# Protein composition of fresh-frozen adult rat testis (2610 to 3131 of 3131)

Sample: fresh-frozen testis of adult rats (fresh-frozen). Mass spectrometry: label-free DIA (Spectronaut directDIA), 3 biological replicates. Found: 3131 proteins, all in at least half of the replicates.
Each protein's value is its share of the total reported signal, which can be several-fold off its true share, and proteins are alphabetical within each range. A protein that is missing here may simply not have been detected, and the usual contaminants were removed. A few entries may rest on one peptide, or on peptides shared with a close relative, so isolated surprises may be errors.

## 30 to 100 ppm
* A1cf
* AABR07009260.1
* Aarsd1
* Abcf2
* Acp2
* Acss3
* Acyp2
* Adad2
* Adpgk
* Afmid
* Aga
* Aif1
* Akap8l
* Angel1
* Ank1
* Ank3
* Arfgap3
* Arhgef2
* Arhgef7
* Arih2
* Asb9
* Atp6v0a1
* Atp6v1g2
* Atpaf2
* Atxn3
* Bcs1l
* C4
* C5h1orf50
* Cabcoco1
* Camk2g
* Cav2
* Ccdc13
* Ccdc200
* Cdk5
* Cdk5rap2
* Cds2
* Cep131
* Cep41
* Cfap52
* Cfap70
* Chordc1
* Cimip2a
* Ckm
* Col16a1
* Col6a6
* Commd3
* Coq3
* Coq8b
* Cpne3
* Crip2
* Cstf1
* Ctbp1
* Cyb5r2
* Cyfip1
* Cyp2t1
* Ddx43
* Dhrs1
* Dkkl1
* Dnaaf2
* Dnaaf3
* Dnah1
* Dnah6
* Dnah7
* Dnajc2
* Dtd2
* Eif2a
* Elp3
* Emc2
* Emd
* Enah
* ENSRNOG00000063112
* ENSRNOG00000065510
* ENSRNOG00000068565
* Epb41l3
* Epn2
* Eps15l1
* Exoc1
* Exoc2
* F13a1
* Faf1
* Fam169a
* Fam221b
* Fam24a
* Fbxw9
* Fip1l1
* Fkbp8
* Gabarapl2
* Galm
* Gja1
* Glb1l
* Glt8d1
* Gmppa
* Gmppb
* Gnai3
* Grsf1
* Gtf2e2
* Gtf2f2
* Gtf2h1
* Gxylt1
* H6pd
* Hdgfl2
* Hdhd3
* Hepacam
* Hint3
* Hip1
* Hip1r
* Htatip2
* Htra2
* Htt
* Hyi
* Iba57
* Ifi47
* Ift56
* Ift70a2
* Ift81
* Igfbp7
* Inpp1
* Inppl1
* Itfg1
* Itgav
* Itm2b
* Katnb1
* Khk
* Lama1
* Lama5
* Lamb1
* Larp4
* Lgals3bp
* Lims1
* Lin7a
* Lipe
* Lmnb2
* LOC120099282
* Lrba
* Lrrc23
* Lrrfip2
* Luc7l3
* Magea13
* Map1s
* Mff
* Mia2
* Mlycd
* Mob4
* Mon2
* Mroh7
* Mrpl14
* Mrps27
* Mrps7
* Msh6
* Mt-co1
* Mt1
* Mtmr9
* Mvk
* Myo1b
* Naa30
* Nbas
* Nckap1
* Ndrg1
* Ndufb7
* Necap1
* Nek7
* Nme3
* Nphp1
* Numa1
* Nup35
* Nup50-ps1
* Osbp
* Osbpl8
* Oxa1l
* Oxsm
* Pacs2
* Papola
* Parva
* Pcnt
* Pcolce
* Pds5b
* Pfkfb2
* Phf5a
* Phyh
* Pi4k2a
* Pin4
* Pkn1
* Plxnb2
* Pnpo
* Poldip3
* Ppp1r11
* Ppp2r5e
* Ppp3cb
* Ppp4r2
* Prnp
* Prpf6
* Prpsap1
* Prrc1
* Prss46
* Psmg3
* Pygl
* Pym1
* Q642A4, UPF0598 protein C8orf82 homolog
* Rab8b
* Rab9a
* Rabep2
* Rabggta
* Radil
* Ralgapb
* Rap1gds1
* Rars2
* Rassf2
* Rbm4b
* Reps1
* Rhob
* Rmdn1
* Rnf114
* Rock2
* Sart1
* Scfd2
* Scrn2
* Sec14l4
* Sec24a
* Septin12
* Septin4
* Setx
* Sh3bgrl2
* Sh3glb2
* Slc12a2
* Slc25a30
* Slc4a1ap
* Smarce1
* Smc3
* Smg9
* Snf8
* Sntb2
* Snx9
* Son
* Sorbs2
* Sox30
* Srpra
* Srsf11
* Stat3
* Stx7
* Stxbp1
* Svip
* Syce1
* Syne2
* Tacc3
* Tbce
* Tcp10b
* Thnsl1
* Thy1
* Tial1
* Timm10
* Timm9
* Tjp2
* Tmed5
* Tmt1a
* Tnfaip2
* Top3b
* Tpr
* Traf2
* Trappc6b
* Trim25
* Tssk1b
* Tulp2
* Txnrd2
* Uap1l1
* Ubac1
* Ubap2
* Ubqln2
* Ubxn1
* Ubxn4
* Vac14
* Vcpip1
* Vps13c
* Vps26b
* Vps39
* Vps51
* Wasf1
* Wasl
* Wdr19
* Wdr7
* Wnk1
* Xpo7
* Zfp629
* Zmynd15

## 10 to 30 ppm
* 1700012A03Rikl
* Acbd3
* Acbd5
* Acot8
* Acsf3
* Actr1b
* Afdn
* Akr1b7
* Akr1c9
* Angel2
* Apba1
* Apoo
* Arfrp1
* Arl9
* Atp13a1
* Atxn2
* B4galt7
* Bag3
* Bin2
* Bltp3b
* Brd3
* C19h1orf198
* C2cd6
* Camk1
* Camlg
* Ccny
* Cd109
* Cdc73
* Cdk7
* Cep295nl
* Cep85l
* Chn2
* Clcc1
* Cldn11
* Cnot9
* Cog1
* Cog5
* Col22a1
* Commd4
* Cpsf7
* Csrp2
* Ctps2
* Custos
* Cyria
* Dap3
* Dbn1
* Dctpp1
* Dcxr
* Dennd4c
* Dlg1
* Dlgap4
* Dmxl2
* Dnah8
* Dnajc21
* Dnajc5
* Dnmbp
* Dpy19l2
* Dst
* Dus3l
* Dync2i2
* Edrf1
* Eea1
* Efr3a
* Emilin1
* Eno2
* ENSRNOG00000070436
* ENSRNOG00000070918
* Epb41
* Exosc5
* Fam3c
* Fbxo30
* Flot1
* Fmr1
* Fscb
* Fsd1l
* Fyn
* Garin3
* Gbp2
* Gemin4
* Gnai1
* Golga1
* Golga3
* Golga4
* Golga5
* Gpd1l3
* Gstk1
* Gtsf1l
* Hccs
* Hcfc1
* Higd1a
* Ift20
* Ift43
* Ift46
* Ift52
* Igf2r
* Impact
* Jmjd8
* Kbtbd11
* Kif21a
* L3hypdh
* Lgalsl
* Lnpep
* LOC102551431
* Lrif1
* Ltn1
* Lyrm7
* Mageb6b1
* Map2
* Map6
* Mavs
* Mcts1
* Mdn1
* Med30
* Mfsd1
* Mgst3
* Mms19
* Mri1
* Mrpl10
* Mrpl37
* Ms4a14
* Mthfr
* Mtmr1
* Mtmr6
* Mtor
* Nadk2
* Nagk
* Nat1
* Ncald
* Ndufaf4
* Ndufs6l1
* Nelfb
* Nub1
* Nup133
* Nup214
* Ogdhl
* Os9
* Oxsr1
* Pck2
* Pcyox1l
* Pds5a
* Pef1
* Phactr4
* Phykpl
* Polr2d
* Polr2g
* Ppp1r2-ps1
* Ppp1r2l1
* Prkacb
* Prpf4
* Prr15
* Prrc2c
* Q6AYN3, Uncharacterized protein C10orf62 homolog
* Rab23
* Ranbp9
* Rbm15
* Reep2
* Rela
* Rnf14
* Rogdi
* Rtn1
* Samd4b
* Satl1
* Sbno1
* Scai
* Scly
* Scrn3
* Scyl1
* Septin10
* Sf3b5
* Sfxn1
* Shpk
* Slc41a3
* Slk
* Smad9/Smad2/Smad3
* Snx4
* Spag16
* Spag17
* Spats2
* Spg7
* Sppl2c
* Spryd7
* Strn4
* Stx18
* Sun1
* Svil
* Sycp3
* Taf15
* Tars2
* Tbc1d1
* Tbcd
* Tctn2
* Tmem120a
* Tmem263
* Tmlhe
* Tnp2
* Tpd52l1
* Tsbp1
* Ubac2
* Ube2o
* Ube4b
* Ubl4a
* Ugdh
* Ugt2b34
* Uqcc1
* Urb1
* Usp15
* Utrn
* Vps28
* Washc5
* Wdr33
* Wdr47
* Wipi2
* Xpo5
* Xpo6
* Ylpm1
* Zbbx
* Zer1
* Zfp385a
* Zfp428
* Zfr

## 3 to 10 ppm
* Ctag2l2, L antigen family member 3
* Dhx38, RNA helicase
* Etl4, Enhancer trap locus 4
* Galntl5, Polypeptide N-acetylgalactosaminyltransferase-like 5
* Gorasp1, Golgi reassembly-stacking protein 1
* Ift88
* Mt3, Metallothionein-3
* Nhp2
* Nsun4
* P3h1, Prolyl 3-hydroxylase 1
* Prkcb, Protein kinase C
* Rbmy1j, RBMY
* Reep1, Receptor expression-enhancing protein
* Spmip8, Sperm microtubule inner protein 8
* Tex14, Testis expressed 14, intercellular bridge forming factor
* Tex54, Testis expressed 54
* Tmem89, Transmembrane protein 89
* Zfpl1, Zinc finger protein-like 1

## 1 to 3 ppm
* Smyd5